# Homo sapiens Tripartite motif-containing protein 14 (TRIM14)

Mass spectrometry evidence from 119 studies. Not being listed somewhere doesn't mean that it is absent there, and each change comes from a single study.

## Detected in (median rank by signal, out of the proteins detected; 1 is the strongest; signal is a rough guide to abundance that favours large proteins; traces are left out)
- tumor pericytes [rank 640 of 5600 (1 study)]
- jejunal enterocytes [rank 1600 of 6200 (1 study)]
- vertebra [rank 1600 of 5700 (1 study)]
- skin tumor [rank 1800 of 6500 (1 study)]
- jejunal mucosa [rank 2200 of 6400 (1 study)]
- mesenchymal stem cells [rank 2400 of 6800 (1 study)]
- skull [rank 2200 of 5100 (1 study)]
- OCI-AML3 cells [rank 1800 of 2900 (1 study)]
- OCI-Ly1 cells [rank 3200 of 7900 (1 study)]
- bronchoalveolar lavage fluid [rank 2500 of 4600 (1 study)]
- N/TERT-1 keratinocytes [rank 3100 of 6900 (1 study)]
- NB4 cells [rank 2500 of 3800 (1 study)]
- pelvis [rank 3100 of 5400 (1 study)]
- CD8+ CAR-T cells [rank 3300 of 6400 (1 study)]
- Panc 10.05 cells [rank 3100 of 5500 (1 study)]
- MDA-MB-468 cells [rank 4400 of 11000 (1 study)]
- MCF-7 cells [rank 3900 of 7800 (3 studies, 3600 to 4900)]
- patient-derived tumoroids [rank 3600 of 6600 (1 study)]
- HL-60 cells [rank 3400 of 5900 (1 study)]
- HT-29 cells [rank 4300 of 9100 (3 studies, 4100 to 4600)]
- LS1034 cells [rank 4000 of 7900 (1 study)]
- keratinocytes [rank 3000 of 4300 (1 study)]
- monocyte-derived macrophages [rank 3500 of 5800 (1 study)]
- PSN1 cells [rank 4300 of 8900 (1 study)]
- fibroblasts [rank 3900 of 7200 (2 studies, 3500 to 4300)]
- hepatocytes [rank 3400 of 5200 (2 studies, 3400 to 3500)]
- VCaP cells [rank 4000 of 7100 (1 study)]
- cholangiocytes [rank 4100 of 7500 (1 study)]
- iPSC-derived macrophages [rank 4600 of 9100 (1 study)]
- RKO cells [rank 3900 of 6500 (4 studies, 3300 to 4500)]
- THP-1 cells [rank 3800 of 6100 (4 studies, 830 to 4400)]
- naive T cells [rank 3600 of 5400 (1 study)]
- SUM159PT cells [rank 3900 of 6400 (1 study)]
- iPSC-derived astrocytes [rank 3800 of 6100 (2 studies, 3400 to 4300)]
- KM12 cells [rank 4100 of 6700 (1 study)]
- T cells [rank 3700 of 5400 (1 study)]
- umbilical vein endothelial cells [rank 4100 of 6700 (1 study)]
- A549 cells [rank 4100 of 6500 (2 studies, 3700 to 4500)]
- LS180 cells [rank 5300 of 11000 (1 study)]
- pelvis bone marrow [rank 3800 of 5500 (1 study)]
- Ramos cells [rank 4300 of 6700 (2 studies, 4100 to 4400)]
- kidney [rank 4200 of 6400 (1 study)]
- fibroblasts (Homo sapiens with Human betaherpesvirus 5) [rank 4400 of 6900 (1 study)]
- HMy2.C1R cells [rank 4600 of 7700 (1 study)]
- SW1990 cells [rank 4400 of 7000 (1 study)]
- SW480 cells [rank 5100 of 8800 (2 studies, 5000 to 5200)]
- MDA-MB-231 cells [rank 5300 of 9400 (3 studies, 4400 to 5600)]
- mobilized peripheral blood CD34+ cells [rank 5000 of 8300 (1 study)]
- MFM223 and MDA-MB-231 cells [rank 4600 of 6900 (1 study)]
- colon goblet cells [rank 4500 of 6800 (1 study)]
- HepG2 cells [rank 5000 of 8200 (2 studies, 4300 to 5700)]
- melanoma cells [rank 4800 of 7400 (1 study)]
- leukemic stem/progenitor cells [rank 5000 of 7800 (1 study)]
- Huh7 cells [rank 5400 of 9100 (2 studies, 5000 to 5700)]
- MIA PaCa-2 cells [rank 5300 of 8600 (1 study)]
- BE(2)-C cells [rank 4900 of 7400 (1 study)]
- Jurkat cells [rank 5100 of 7700 (3 studies, 4300 to 5700)]
- glioma stem cells [rank 4800 of 7000 (1 study)]
- liver [rank 4800 of 7000 (3 studies, 3200 to 5200)]
- cultured breast cell line [rank 4800 of 6900 (1 study)]
- BLM cells [rank 5200 of 7700 (1 study)]
- K562 cells [rank 5300 of 7900 (6 studies, 3800 to 5700)]
- HEK293 cells [rank 5500 of 8500 (4 studies, 4800 to 5800)]
- NALM-6 cells [rank 5400 of 8100 (1 study)]
- NCI-H929 cells [rank 5500 of 8500 (1 study)]
- valve interstitial cells [rank 5200 of 7600 (1 study)]
- Flp-In T-REx 293 cells [rank 5500 of 8300 (1 study)]
- HaCaT cells [rank 5700 of 9000 (2 studies, 5700 to 5800)]
- prostate cancer cells [rank 6000 of 9600 (1 study)]
- NCI-H1975 cells [rank 5500 of 7900 (1 study)]
- foreskin fibroblasts [rank 5900 of 8800 (1 study)]
- LNCaP cells [rank 5900 of 8800 (1 study)]
- HCT116 cells [rank 6400 of 9700 (2 studies, 5900 to 6900)]
- SK-MEL-28 cells [rank 6800 of 11000 (1 study)]
- NCI-H660 cells [rank 6300 of 9500 (1 study)]
- head and neck squamous cell carcinoma tumor [rank 6400 of 9200 (1 study)]
- colorectal tumor [rank 6700 of 10000 (1 study)]

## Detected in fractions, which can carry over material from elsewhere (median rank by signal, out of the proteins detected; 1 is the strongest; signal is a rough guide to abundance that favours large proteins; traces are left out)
- A549 cells, late endosomes (Homo sapiens with Influenza A virus) [rank 1000 of 7200 (1 study)]
- A549 cells, early endosomes (Homo sapiens with Influenza A virus) [rank 1400 of 7400 (1 study)]

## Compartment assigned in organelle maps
- Golgi apparatus, including endosome and lysosome (UniProt gives mitochondrion and cytoplasmic vesicle) [HCC827 cells, MCF7 cells, NCI-H322 cells, U251 cells]

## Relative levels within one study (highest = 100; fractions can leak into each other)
- pleura cancer cell lines 100, upper aerodigestive tract cancer cell lines 90, pancreas cancer cell lines 71, thyroid cancer cells 70, down to bone cancer cell lines 35
- HCC1937 cells 100, BT-549 cells 74, SK-BR-3 cells 73, HCC1954 cells 61, down to HCC1187 cells 32
- SUM185PE cells 100, MDA-MB-231 cells 87, HCC1937 cells 80, MDA-MB-468 cells 61, down to HCC1599 cells 34
- Kupffer cells 100, hepatocytes 55, liver sinusoidal endothelial cells 9
- TALL-104 cells 100, ALL-SIL cells 96, MOLT-16 cells 94, CCRF-SB cells 68, down to 697 cells 16
- Panc 10.05 cells 100, SW1990 cells 46, PANC-1 cells 41, AsPC-1 cells 11, down to MIA PaCa-2 cells 6
- NOMO-1 cells 100, K562 cells 15
- fractions of MDA-MB-231 cells: small extracellular vesicles 100, blebbisomes 32, motile vesicles 24

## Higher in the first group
- human A549 lung epithelial cells carrying an ISG15-promoter Renilla reporter (AIR cells); wild-type IFN-beta 1x vs mock: 3.3× (n=3)
- human A549 lung epithelial cells carrying an ISG15-promoter Renilla reporter (AIR cells); wild-type IFN-beta 10x vs mock: 6.9× (n=3)
- human A549 lung epithelial cells carrying an ISG15-promoter Renilla reporter (AIR cells); IFN-beta deltaS13 1x vs mock: 5.9× (n=3)
- human A549 lung epithelial cells carrying an ISG15-promoter Renilla reporter (AIR cells); IFN-beta deltaS13 10x vs mock: 7.2× (n=3)
- human A549 lung epithelial cells carrying an ISG15-promoter Renilla reporter (AIR cells); IFN-beta deltaS13 vs wild-type IFN-beta, both at 1x dose: 1.8× (n=3)
- primary B cells isolated from human peripheral blood and cultured; EBV infection (2 days) vs uninfected: 2.3× (n=3)
- human Calu-3 lung adenocarcinoma cells; ancestral SARS-CoV-2 (3 days) vs UV-inactivated ancestral virus: 2.6× (n=3)
- human Calu-3 lung adenocarcinoma cells; ancestral SARS-CoV-2 (3 days) vs not infected: 2.8× (n=3)
- human Calu-3 lung adenocarcinoma cells; alpha variant SARS-CoV-2 (3 days) vs not infected: 2.6× (n=3)
- human Calu-3 lung adenocarcinoma cells; ancestral SARS-CoV-2 (7 days) vs UV-inactivated ancestral virus: 1.4× (n=3); this study has 2 more such comparisons
- primary human CD4 T cells; 100 U interferon-beta vs vehicle at time point 7: 1.9× (n=4)
- primary human CD4 T cells; 1000 U interferon-beta vs vehicle at time point 7: 2.1× (n=4)
- pan-cytokeratin-positive keratinocytes laser-microdissected from FFPE skin biopsies of people; DRESS vs healthy skin: 2× (n=5)
- human fibroblast cells; Sendai virus (8 h) vs uninfected: 1.8× (n=2)
- human HFF-1 foreskin fibroblasts; HCMV infection (48 h) vs mock, in wild-type cells: quantified only in WT HCMV 48h (n=4)
- human induced pluripotent stem cells differentiated into keratinocytes in culture; passage 0 vs day 17 of differentiation: 3× (n=5)
- human Ff-I01 iPSCs differentiated into hepatocyte-like cells in 2D culture; day 11 of differentiation vs day 0 iPSCs: 3.4× (n=3)
- human Ff-I01 iPSCs differentiated into hepatocyte-like cells in 2D culture; day 13 of differentiation vs day 0 iPSCs: 5.7× (n=3)
- human Ff-I01 iPSCs differentiated into hepatocyte-like cells in 2D culture; day 17 of differentiation vs day 0 iPSCs: 2.3× (n=2)
- human Ff-I01 iPSCs differentiated into hepatocyte-like cells in 2D culture; day 21 of differentiation vs day 0 iPSCs: 1.9× (n=3)
- human jejunal enteroids derived from adult stem cells; basal-out suspension culture vs Matrigel culture, both in differentiation medium for 6 days: 11× (n=4)
- human jejunal enteroids derived from adult stem cells; apical-out suspension culture vs Matrigel culture, both in differentiation medium for 6 days: 10× (n=4)
- human JMSU1 bladder cancer cells; erdafitinib-resistant vs parental: 1.5× (n=3)
- human K029A melanoma cells; chronic BRAF-inhibitor resistant vs parental, both DMSO-treated: 2.4× (n=3)
- human K029A melanoma cells; pitavastatin plus GGPP vs pitavastatin alone, in BRAF-inhibitor resistant cells: 1.3× (n=3)
- human OE33 oesophageal adenocarcinoma cells; radioresistant OE33R vs parental radiosensitive OE33P: 1.6× (n=4)
- human PaTu-8902 pancreatic cancer cells; 500 nM brequinar (7 days) vs DMSO: 1.4× (n=3)
- human SW620 colorectal adenocarcinoma cells vs human SW480 colorectal adenocarcinoma cells; SW620 vs SW480 cells: 1.3× (n=3)
- human THP-1 monocytic cells; interferon alpha (10 ng/mL, 16 h) vs untreated: 1.7× (n=3)
- human THP-1 monocytic cells; 40 nM bis-HTE-dd-cGAMP for 18 h vs untreated: 2.2× (n=4)
- PMA-differentiated human THP-1 macrophages stimulated with LPS and IFNγ for 3 h; 2-bromopalmitate vs DMSO vehicle: 2.2× (n=3)
- human TOV-112D ovarian cancer cells treated with transfection reagent; tRNALeu(TAA) transfection vs no tRNA, both with 100 nM camptothecin: 3.1× (n=3)

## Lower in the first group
- BRAF-inhibitor-resistant human A375R melanoma cells selected with PLX4032 vs human A375 melanoma cells; BRAF-inhibitor-resistant A375R vs parental A375, both DMSO-treated: quantified only in A375 DMSO (n=4)
- primary human brain astrocytes cultured from healthy cortical tissue; SARS-CoV-2 infection vs mock: 1.4× (n=3)
- primary human brain astrocytes cultured from healthy cortical tissue; HIV-1 and SARS-CoV-2 co-infection vs mock: 1.5× (n=3)
- embryoid bodies differentiated from human HS980 embryonic stem cells vs human HS980 embryonic stem cells; embryoid body differentiation vs undifferentiated stem cells: 1.4× (n=3)
- patient-derived GNS166 glioma stem cells cultured as adherent neural stem cell cultures; 5 µM FRB44 vs untreated: 2× (n=4)
- patient-derived GNS166 glioma stem cells cultured as adherent neural stem cell cultures; 5 µM FRB56 vs untreated: 2.1× (n=4)
- human HCT-116 colon cancer cells; CB039 (24 h) vs DMSO: 1.6× (n=4)
- human HEK293T cells; miR-34a vs negative control siRNA: 1.4× (n=5)
- human HEK293T cells; abasic-modified miR-34a vs negative control siRNA: 1.4× (n=5)
- human HT-1080 fibrosarcoma cells; elesclomol with CuCl2 vs vehicle (DMSO): 1.4× (n=3)
- human HT-1080 fibrosarcoma cells; RSL3 vs vehicle (DMSO): 1.8× (n=3)
- proliferative early-passage human IMR90 lung fibroblasts; DMAG-17 (3 days) vs untreated: 2.1× (n=3)
- laser-microdissected inner epidermis (excluding stratum corneum) of human skin biopsies; lesional psoriasis skin vs healthy control skin: 4× (n=8)
- human Ff-I01 iPSCs differentiated into hepatocyte-like cells in 2D culture; day 7 of differentiation vs day 0 iPSCs: 2× (n=3)
- human LNCaP cells; compound T (48 h) vs DMSO: 1.7× (n=3)
- human NCI-H929 multiple myeloma cells; KANSL2 overexpression vs empty-vector control: 1.3× (n=4)
- human pancreatic ductal adenocarcinoma cells; sotorasib plus JWJ-01-306 vs sotorasib alone (3 days): 1.8× (n=3)
- human pancreatic ductal adenocarcinoma cells; JWJ-01-306 (5 days) vs DMSO: 2.4× (n=3)
- human PC3 cells; compound T (48 h) vs DMSO: 2× (n=3)
- human PSN1 pancreatic cancer cells; JNJ-64619178 plus indisulam (96 h) vs DMSO: 1.9× (n=8)
- human naive pluripotent stem cells differentiated in 2D culture toward trophectoderm; 2% DMSO vs N2B27 medium without DMSO: 2×

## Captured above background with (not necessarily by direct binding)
- streptavidin pull-downs with biotinylated monobodies from human K562 cell lysate; AS25 monobody pull-down vs HA4 Y87A control monobody pull-down: 2.7× (n=3)

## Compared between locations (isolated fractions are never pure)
- Homo sapiens A549 cells; late vs early endosomes, infected without amphotericin B: 1.5× higher (n=3)
- Homo sapiens; liver sinusoidal endothelial cells vs hepatocytes: 5.8× lower (n=3)
- extracellular vesicles from human MDA-MB-231 breast cancer cells; MoVes vs small EVs: 4× lower (n=3)

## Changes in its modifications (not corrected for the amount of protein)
- T137 and/or T140 and/or Y144 phosphorylation (Q14142): human retinal pigment epithelial cells; okadaic acid vs untreated: 1.4× lower (n=3)